# Snx6 (Sorting nexin-6) in Mus musculus (entries 1 to 197 of 395)

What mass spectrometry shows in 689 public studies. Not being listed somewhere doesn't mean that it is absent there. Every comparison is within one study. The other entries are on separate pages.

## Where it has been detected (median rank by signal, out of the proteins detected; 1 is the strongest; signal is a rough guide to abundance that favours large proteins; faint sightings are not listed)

  liver sinusoidal endothelial cells [#210 of 6500 (1 study)]
  liver endothelial cells [#290 of 4100 (1 study)]
  mini-oocytes [#480 of 6000 (1 study)]
  embryo head [#580 of 7400 (1 study)]
  B16-F10 cells [#640 of 7400 (1 study)]
  kidney glomerulus [#750 of 8800 (1 study)]
  peritoneal exudate cells [#550 of 4700 (1 study)]
  glomeruli [#820 of 9700 (1 study)]
  kidney tubules [#650 of 6100 (2 studies, 630 to 660)]
  mammary xenograft tumor (Homo sapiens with Mus musculus) [#790 of 8100 (1 study)]
  MH22a cells [#700 of 6300 (1 study)]
  podocytes [#680 of 5500 (2 studies, 570 to 780)]
  cardiac endothelial cells [#420 of 2100 (1 study)]
  gastric epithelial cells [#630 of 4400 (1 study)]
  spinal cord stem cell cultures [#680 of 4900 (1 study)]
  sciatic nerve [#720 of 5500 (6 studies, 400 to 1000)]
  peripheral nerve [#540 of 2900 (1 study)]
  calvarial osteoblasts [#690 of 4800 (1 study)]
  iKras PDAC cells [#740 of 5100 (1 study)]
  paw skin [#900 of 6900 (2 studies, 680 to 1100)]
  colon (Mus musculus with Citrobacter rodentium) [#750 of 4700 (1 study)]
  cortical astrocytes [#900 of 6500 (1 study)]
  epididymal white adipose tissue [#780 of 4800 (5 studies, 520 to 1600)]
  pericytes [#810 of 5000 (1 study)]
  dorsal root ganglion macrophages [#500 of 1900 (1 study)]
  B16 cells [#860 of 5600 (1 study)]
  spinal cord neural stem cells [#850 of 5400 (1 study)]
  immortalized bone marrow-derived macrophages [#770 of 4400 (5 studies, 720 to 2000)]
  LLC cells [#860 of 5500 (1 study)]
  B cells [#910 of 6000 (3 studies, 860 to 1800)]
  alveolar type 2 cells [#720 of 3700 (1 study)]
  NSC-34 cells [#940 of 6300 (1 study)]
  astrocytes [#980 of 6800 (2 studies, 380 to 1600)]
  pancreatic cancer organoids [#850 of 5100 (1 study)]
  Hoxb8-derived macrophages [#850 of 5100 (2 studies, 790 to 910)]
  posterior presomitic mesoderm [#1000 of 7400 (1 study)]
  forebrain [#1000 of 7600 (1 study)]
  spleen B cells [#940 of 5900 (2 studies, 860 to 1000)]
  peritoneal macrophages [#1000 of 6800 (1 study)]
  blood myeloid cells [#960 of 6000 (1 study)]
  gonadal adipose tissue [#1000 of 6400 (1 study)]
  abscess interface (Mus musculus with Staphylococcus aureus) [#580 of 2200 (1 study)]
  lens [#690 of 3100 (2 studies, 530 to 850)]
  lung fibroblasts [#1100 of 7100 (1 study)]
  MutuDC cells [#1000 of 6400 (1 study)]
  lung [#900 of 5000 (21 studies, middle half 640 to 1300)]
  sublingual gland [#790 of 3900 (1 study)]
  lung tumor [#910 of 5000 (2 studies, 810 to 1000)]
  BV-2 cells [#1000 of 6000 (5 studies, 810 to 1400)]
  tenocytes [#1000 of 6200 (1 study)]
  3T3-L1 adipocytes [#700 of 3000 (1 study)]
  kidney [#930 of 5100 (27 studies, middle half 730 to 1100)]
  Th2 cells [#1100 of 7200 (2 studies, 990 to 1200)]
  anterior presomitic mesoderm [#1100 of 7500 (1 study)]
  lymph node T cells [#1100 of 7000 (1 study)]
  somites [#1200 of 7500 (1 study)]
  cultured microglia [#1100 of 7000 (1 study)]
  splenic red pulp macrophages [#1100 of 6400 (1 study)]
  C2C12 cells [#1100 of 6100 (2 studies, 1000 to 1100)]
  cortical thymic epithelial cells [#740 of 2900 (1 study)]
  small cell lung cancer cells [#1000 of 5700 (1 study)]
  lung neutrophils [#860 of 4000 (2 studies, 480 to 1200)]
  hepatoma cells [#1300 of 8600 (1 study)]
  prefrontal cortex [#1000 of 5600 (4 studies, 670 to 1300)]
  frontal cortex [#1000 of 5400 (2 studies, 860 to 1200)]
  ML-1 cells [#1200 of 7000 (1 study)]
  subcutaneous adipose tissue [#1100 of 6200 (2 studies, 930 to 1400)]
  thoracic aorta [#1300 of 7900 (1 study)]
  Neuro-2a cells [#1200 of 6900 (3 studies, 810 to 1300)]
  neocortex [#1000 of 5100 (1 study)]
  immortalized macrophages [#850 of 3400 (2 studies, 550 to 1200)]
  diaphragm [#1100 of 6100 (1 study)]
  stomach [#1300 of 7700 (3 studies, 970 to 2000)]
  glomerular endothelial cells [#930 of 4000 (1 study)]
  lens fiber cells [#710 of 2300 (1 study)]
  ear dermis [#660 of 2000 (1 study)]
  E0771 cells [#1200 of 6000 (1 study)]
  glomerulus [#970 of 4200 (5 studies, 720 to 1500)]
  cortical neurons (Mus musculus with West Nile virus) [#1000 of 4800 (1 study)]
  large intestine [#1300 of 7300 (1 study)]
  activated splenocytes [#1100 of 5000 (1 study)]
  pancreatic epithelial cells [#1100 of 5400 (1 study)]
  cancer-associated fibroblasts [#1100 of 5500 (1 study)]
  dorsal root ganglion [#1400 of 7900 (3 studies, 520 to 1500)]
  reticulocytes [#690 of 2000 (1 study)]
  hippocampal neurons [#1300 of 7300 (2 studies, 1200 to 1400)]
  visceral adipose tissue [#1200 of 6300 (2 studies, 1000 to 1400)]
  bone marrow-derived dendritic cells [#840 of 2900 (2 studies, 670 to 1000)]
  small intestine [#1200 of 6000 (2 studies, 850 to 1600)]
  reprogrammed hepatocytes [#970 of 3800 (1 study)]
  macrophages [#1200 of 5500 (2 studies, 630 to 1700)]
  N9 microglia [#1200 of 6300 (1 study)]
  J774A.1 cells [#1200 of 5900 (1 study)]
  bone marrow inflammatory monocytes [#1300 of 6700 (1 study)]
  muscle [#940 of 3500 (2 studies, 790 to 1100)]
  thalamus [#1500 of 8800 (1 study)]
  bone marrow neutrophils [#1000 of 4000 (3 studies, 760 to 1800)]
  neural stem cells [#970 of 3600 (4 studies, 880 to 1900)]
  spermatogonia [#1200 of 5900 (2 studies, 960 to 1500)]
  alveolar macrophages [#1000 of 4000 (1 study)]
  bone marrow-derived macrophages [#1100 of 4300 (12 studies, middle half 840 to 1300)]
  marginal zone B cells [#1200 of 4900 (1 study)]
  splenic marginal zone B cells [#1200 of 4900 (1 study)]
  heart left ventricle [#1100 of 4600 (4 studies, 610 to 1400)]
  back skin dermis [#720 of 1900 (1 study)]
  ventral tegmental area [#950 of 3200 (1 study)]
  BMA3.1A7 cells [#1200 of 5500 (1 study)]
  bone marrow pro/pre-B cells [#1100 of 4200 (1 study)]
  primary neurons [#1600 of 9200 (1 study)]
  peritoneal mast cells [#1200 of 4700 (1 study)]
  GT1-7 cells [#1000 of 3700 (1 study)]
  cortical neurons [#1200 of 5200 (8 studies, middle half 990 to 1700)]
  intestine [#1500 of 7600 (3 studies, 1200 to 2200)]
  fibroblasts [#1400 of 6400 (2 studies, 720 to 2000)]
  thymus [#1500 of 7800 (3 studies, 1200 to 2100)]
  submandibular gland [#1100 of 3900 (1 study)]
  cerebrospinal fluid [#900 of 2800 (1 study)]
  preosteoclasts [#1300 of 5600 (1 study)]
  RAW264.7 cells [#1300 of 5300 (3 studies, 1200 to 1700)]
  spinal cord macrophages [#1600 of 8400 (1 study)]
  activated B cells [#1500 of 7800 (2 studies, 1400 to 1600)]
  cochlea [#670 of 1500 (1 study)]
  skin fibroblasts [#1300 of 5400 (1 study)]
  spleen [#1400 of 6300 (12 studies, middle half 1000 to 1700)]
  blood plasma [#860 of 2400 (1 study)]
  microglia [#1400 of 6000 (9 studies, middle half 1200 to 1800)]
  lung adenocarcinoma cells [#1300 of 5500 (1 study)]
  embryo [#1300 of 5700 (1 study)]
  trachea [#630 of 1300 (1 study)]
  tail tendon [#870 of 2300 (1 study)]
  head [#1400 of 5800 (1 study)]
  subcutaneous white adipose tissue [#1400 of 6100 (3 studies, 840 to 1500)]
  CD4+ T cells [#1500 of 6600 (8 studies, middle half 1400 to 1700)]
  bone marrow-derived dendritic cells (Mus musculus with Murine coronavirus) [#920 of 2600 (1 study)]
  neural progenitor cells [#1300 of 4600 (2 studies, 1200 to 1300)]
  olfactory bulb [#1100 of 3600 (3 studies, 760 to 1300)]
  bone marrow [#1600 of 7600 (2 studies, 1300 to 2000)]
  ovary [#1600 of 6900 (2 studies, 1200 to 1900)]
  midbrain [#1300 of 5100 (1 study)]
  LM3 cells [#1400 of 5800 (1 study)]
  preMegE bone marrow progenitors [#1200 of 4200 (1 study)]
  brain endothelial cells [#1200 of 4300 (5 studies, 590 to 1500)]
  γδT17 cells [#1500 of 6100 (1 study)]
  jejunum [#1400 of 5400 (3 studies, 1300 to 3200)]
  embryonic fibroblasts [#1400 of 5300 (24 studies, middle half 1200 to 1700)]
  brown adipose tissue [#1300 of 4600 (9 studies, middle half 1100 to 1800)]
  cortical cultures (Mus musculus with Human alphaherpesvirus 1) [#1200 of 4100 (1 study)]
  T-cell blasts [#1300 of 4100 (1 study)]
  bEnd.3 cells [#1400 of 5300 (2 studies, 1100 to 1800)]
  pancreatic islets [#1500 of 5700 (6 studies, 860 to 2100)]
  kidney abscess (Mus musculus with Staphylococcus aureus) [#900 of 2100 (1 study)]
  synovial fluid cells [#1100 of 3100 (1 study)]
  pancreas [#1700 of 7400 (2 studies, 1300 to 2000)]
  T cells [#1500 of 6100 (3 studies, 1500 to 1600)]
  NIH-3T3 cells [#1400 of 4900 (7 studies, 620 to 3000)]
  mesangial cells [#1200 of 3500 (1 study)]
  naive CD8+ T cells [#1400 of 4700 (2 studies, 1200 to 1500)]
  colon [#1200 of 3700 (10 studies, middle half 870 to 1500)]
  Pfa1 cells [#1300 of 4100 (1 study)]
  retinal progenitor cells [#1400 of 4700 (1 study)]
  Hoxb8-derived neutrophils [#1300 of 3900 (1 study)]
  kidney cortex [#850 of 1700 (2 studies, 820 to 880)]
  Y1 cells [#1200 of 3400 (1 study)]
  hematopoietic progenitor cells [#1700 of 6600 (1 study)]
  naive CD4+ T cells [#1200 of 3500 (4 studies, 920 to 1600)]
  blood progenitor cells [#1900 of 8300 (1 study)]
  aorta [#1300 of 4000 (4 studies, 630 to 1700)]
  spleen T cells [#1200 of 3300 (1 study)]
  prostate [#1200 of 3100 (2 studies, 1100 to 1300)]
  embryonic cerebral cortex [#1600 of 6200 (2 studies, 1300 to 2000)]
  nucleus accumbens [#1600 of 5400 (1 study)]
  mast cells [#1700 of 6600 (1 study)]
  mIMCD-3 cells [#1500 of 5100 (2 studies, 1200 to 1900)]
  preCFU-E bone marrow progenitors [#1400 of 4400 (1 study)]
  right atrium [#1600 of 5500 (2 studies, 1500 to 1700)]
  spermatocytes [#1800 of 7000 (1 study)]
  NCU10K cells [#1300 of 3600 (1 study)]
  left atrium [#1600 of 5300 (2 studies, 1500 to 1700)]
  CD8+ T cells [#1800 of 6500 (14 studies, middle half 1500 to 2200)]
  CLU177 cells [#1400 of 4100 (1 study)]
  circle of Willis [#1400 of 4000 (1 study)]
  pre-B cells [#1200 of 3000 (2 studies, 1200 to 1300)]
  C2C12 myotubes [#1400 of 3800 (3 studies, 850 to 2200)]
  round spermatids [#1800 of 6100 (2 studies, 1600 to 2000)]
  adipose tissue [#1800 of 6500 (1 study)]
  colon epithelium (Mus musculus with Citrobacter rodentium) [#1800 of 6300 (1 study)]
  cytotoxic T cells [#1800 of 6600 (5 studies, 1300 to 2100)]
  blood basophils [#1400 of 3700 (1 study)]
  induced regulatory T cells [#1400 of 3800 (1 study)]
  osteoclasts [#1300 of 3400 (1 study)]
  inhibitory forebrain neurons [#1400 of 3800 (1 study)]
  AML cells [#1700 of 5600 (1 study)]
  skin [#1200 of 2600 (4 studies, 960 to 1300)]
  monocytic MDSCs [#990 of 1900 (1 study)]
  forepaw [#1300 of 3500 (1 study)]
  cortical cultures [#1500 of 4200 (1 study)]
  striatum [#1700 of 5400 (8 studies, middle half 1200 to 1900)]